dpyd-1 (Dihydropyrimidine dehydrogenase [NADP(+)]) in Caenorhabditis elegans

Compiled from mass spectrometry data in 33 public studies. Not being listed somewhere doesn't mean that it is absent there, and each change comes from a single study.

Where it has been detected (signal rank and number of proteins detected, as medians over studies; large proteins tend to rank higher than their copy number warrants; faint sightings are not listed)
* whole animal  #240 of 4700 (4 studies, 130 to 440)
* larva  #200 of 3300 (1 study)
* whole body  #380 of 4900 (10 studies, middle half 250 to 560)
* L4 larva  #400 of 3800 (2 studies, 270 to 530)
* whole organism  #510 of 4100 (6 studies, 350 to 960)
* intestine  #380 of 2100 (1 study)
* young adult  #460 of 3000 (4 studies, 120 to 470)
* dauer larva  #570 of 3100 (1 study)
* gravid adult  #620 of 3400 (1 study)
* gonad  #660 of 2500 (1 study)
* adult worm  #740 of 2100 (1 study)
* embryo  #860 of 1900 (1 study)
* whole worm  #890 of 1400 (1 study)

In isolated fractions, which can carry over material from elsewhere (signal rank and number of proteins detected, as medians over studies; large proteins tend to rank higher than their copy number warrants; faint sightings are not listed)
* whole animal, insoluble fraction  #350 of 3900 (1 study)
* whole-animal lysate, insoluble fraction  #320 of 2700 (1 study)
* whole-animal lysate, soluble fraction  #500 of 4000 (1 study)
* L4 larva, mitochondria  #910 of 5900 (1 study)

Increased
* L3 larvae (exiting dauer) vs dauer larvae, in whole daf-2(e1370) mutant Caenorhabditis elegans larvae: 3.6-fold (n=3)

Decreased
* adult day 10 vs adult day 1, in single whole adult Caenorhabditis elegans worms: 4.8-fold (n=10)
* adult day 5 vs adult day 1, in single whole adult Caenorhabditis elegans worms: 1.6-fold (n=11)
* adult day 10 vs adult day 5, in single whole adult Caenorhabditis elegans worms: 2.9-fold (n=10)
* day 6 vs day 0, wild type, in insoluble protein aggregates from Caenorhabditis elegans: 2.9-fold (n=3)
* added Hsp16.2 vs no added chaperone, in insoluble fraction of lysate from non-synchronized hsp-17 deletion Caenorhabditis elegans heated at 37 °C: 2.2-fold (n=4)
* day 5 vs day 1 of adulthood, wild type, in whole adult C. elegans worms: 2.1-fold (n=4)
* day 15 vs day 1 of adulthood, wild type, in whole adult C. elegans worms: 2-fold (n=4)
* adult day 12 vs adult day 2, both control RNAi, in whole adult Caenorhabditis elegans worms fed E. coli HT115: 2.8-fold (n=5)
* 200 µg/mL silica nanoparticles vs water mock control, in whole 4-day-old adult Caenorhabditis elegans EG1285 unc-47p::GFP GABAergic reporter worms: 2.4-fold (n=6)

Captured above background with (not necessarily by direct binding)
* UFD-3 TurboID pull-down vs no TurboID control, in streptavidin pull-downs from Caenorhabditis elegans worms: 5-fold (n=3)

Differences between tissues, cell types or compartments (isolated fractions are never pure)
* gonad vs intestine, single-worm tissue, in Caenorhabditis elegans: 2.3-fold lower (n=6)
* gonad vs intestine, tissue pooled from five worms, in Caenorhabditis elegans: 6.1-fold lower (n=4)
* gonad vs intestine, in Caenorhabditis elegans: 3.8-fold lower (n=3)